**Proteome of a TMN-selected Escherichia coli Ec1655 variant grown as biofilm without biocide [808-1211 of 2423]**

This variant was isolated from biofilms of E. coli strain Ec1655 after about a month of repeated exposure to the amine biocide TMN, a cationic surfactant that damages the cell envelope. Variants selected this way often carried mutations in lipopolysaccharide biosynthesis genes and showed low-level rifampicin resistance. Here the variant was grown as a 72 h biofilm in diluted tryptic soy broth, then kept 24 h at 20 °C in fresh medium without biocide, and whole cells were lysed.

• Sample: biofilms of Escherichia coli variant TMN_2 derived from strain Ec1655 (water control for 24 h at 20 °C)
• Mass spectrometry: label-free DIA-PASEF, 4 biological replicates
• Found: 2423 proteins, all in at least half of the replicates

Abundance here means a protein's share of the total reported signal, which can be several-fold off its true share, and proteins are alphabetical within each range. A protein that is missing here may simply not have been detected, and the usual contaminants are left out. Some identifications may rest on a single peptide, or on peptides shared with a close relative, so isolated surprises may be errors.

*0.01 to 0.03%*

• alaA
• alr
• amn
• ansA
• aphA
• arcB
• argD
• argP
• aroA
• aroE
• aroH
• astB
• azoR
• bepA
• bglA
• bglX
• bluR
• btuR
• chaB
• citE
• cmoA
• corC
• cpdB
• cpoB
• csgA
• csgC
• csgF
• cysB
• cysE
• cysG
• cysH
• cysP
• dapF
• dbpA
• dedD
• dhaK
• dhaM
• dnaA
• dnaX
• dosP
• dppB
• dtpA
• dxs
• elaA
• emrA
• epd
• erfK
• evgA
• fabR
• fabY
• fadA
• fadD
• fadH
• fadI
• fdoH
• fdx
• fis
• fiu
• fliM
• flu
• focA
• folM
• folP
• folX
• frdC
• ftsA
• ftsE
• galE
• galM
• ghxP
• glcG
• glnG
• glnP
• gloB
• glpX
• glsA1
• gltL
• gmd
• gor
• gpmB
• gpsA
• gshA
• gshB
• gsiB
• gss
• hemC
• hisD
• hisJ
• hscA
• hsdM
• hxpB
• hyaA
• hyaB
• hybC
• hybO
• hypB
• ibpA
• ilvE
• ilvI
• iscA
• ispA
• ispU
• ivy
• lasT
• leuB
• leuC
• leuD
• ligA
• livJ
• lldD
• lolD
• lptB
• lptE
• lpxC
• lpxD
• lpxM
• lsrB
• lsrG
• lsrR
• ltaE
• lysU
• mdoD
• mdoH
• metC
• mfd
• mglA
• mglC
• minE
• mioC
• mipA
• mlaF
• mnmE
• mnmG
• modA
• modE
• mreC
• mscS
• msrC
• msyB
• mukB
• murA
• murC
• nadC
• nagK
• nanA
• narG
• narH
• nfrA
• nlpD
• nlpI
• nudK
• nuoB
• nuoE
• nuoF
• oppB
• oppF
• orn
• otsA
• panD
• parC
• patZ
• pepP
• pheA
• plsC
• pncA
• ppk
• ppnN
• ppsR
• ppx
• preT
• prkB
• proA
• proC
• pssA
• pstB
• ptrA
• ptsN
• ptsP
• purK
• putP
• qmcA
• queD
• queF
• rapZ
• rbsK
• rcsD
• relA
• ribC
• ribD
• ribE
• ribF
• rimM
• rlmE
• rlmG
• rlmH
• rlmI
• rlmJ
• rlmL
• rlpA
• rluC
• rluD
• rnc
• rnlA
• rnpA
• rpoE
• rsd
• rseB
• rseP
• rsmA
• rsmG
• sdhD
• secG
• selA
• sixA
• speE
• spoT
• sppA
• sseA
• ssnA
• sthA
• sufA
• tdcE
• tehB
• tgt
• thiI
• thrA
• tmaR
• tolQ
• trg
• trhP
• trmA
• trpA
• truD
• tsaC
• tsaD
• tsr
• tsx
• ttcA
• ubiD
• ubiK
• udk
• uup
• uvrY
• uxaC
• uxuA
• wecE
• wecG
• xthA
• yacC
• yadG
• yaiA
• yaiL
• yajL
• ybaB
• ybgI
• yceF
• yceM
• ycgM
• yciE
• yciK
• ycjG
• ydbK
• ydcJ
• ydfG
• ydhQ
• ydiJ
• yeaY
• yebY
• yehS
• yejF
• yfbU
• yfeX
• ygeW
• ygfK
• yggT
• ygiB
• ygiF
• ygiQ
• yhbS
• yhbW
• yheO
• yhfA
• yhhW
• yhjG
• yhjJ
• yidA
• yiiS
• yjaG
• yjdC
• yjdI
• yjgH
• yjgR
• yjiA
• yjiM
• ylaC
• yobA
• ypfJ
• yqfB
• yqjG
• yqjK
• yraQ
• ytfB
• ytfJ
• zipA
• znuA

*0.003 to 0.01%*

• aceK
• asmA
• asnA
• astE
• bdcR
• bsmA
• btuB
• citF
• cnu
• coaD
• cpxA
• dcuB
• ddpA
• dgkA
• djlA
• dnaC
• fabD
• ftsN
• ftsX
• glnD
• gpr
• hdeD
• hdhA
• hflX
• hisA
• hisG
• hisI
• hlyE
• hrpA
• hycE
• iadA
• lexA
• lpoB
• lptG
• mdtF
• mdtK
• metE
• metL
• mraZ
• msrB
• mukE
• murB
• murD
• murG
• nagZ
• narL
• nirD
• oxyR
• paeA
• parE
• pcnB
• pdxK
• pdxY
• pinQ
• preA
• prpC
• pth
• purU
• puuR
• qorB
• rbn
• rfbC
• rimL
• rimO
• rng
• rpsQ
• rsmB
• serB
• solA
• speC
• tatE
• tesB
• truB
• tyrR
• ubiF
• uxuB
• wbbJ
• yaaA
• yajI
• ybaK
• ybbO
• ybdK
• ycgR
• yedP
• yegP
• yegS
• yeiG
• yejK
• yejM
• yfcG
• yfdH
• yfiB
• yfiH
• yhiI
• yibL
• ynjA
• yqhD
• zapA
• zapD